**Arabidopsis thaliana At1g56420 (unknown protein)**

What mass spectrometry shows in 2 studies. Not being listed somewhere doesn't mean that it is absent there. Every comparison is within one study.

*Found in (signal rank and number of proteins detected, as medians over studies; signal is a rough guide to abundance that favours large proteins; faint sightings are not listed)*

- whole plant  no. 6200 of 10000 (1 study)

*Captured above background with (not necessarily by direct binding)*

- ACINUS-TurboID vs TurboID-YFP control — streptavidin pull-downs from 10-day-old Arabidopsis thaliana seedlings — 2.9-fold (n=3)
- ACINUSΔRSB-TurboID vs TurboID-YFP control — streptavidin pull-downs from 10-day-old Arabidopsis thaliana seedlings — 2.7-fold (n=3)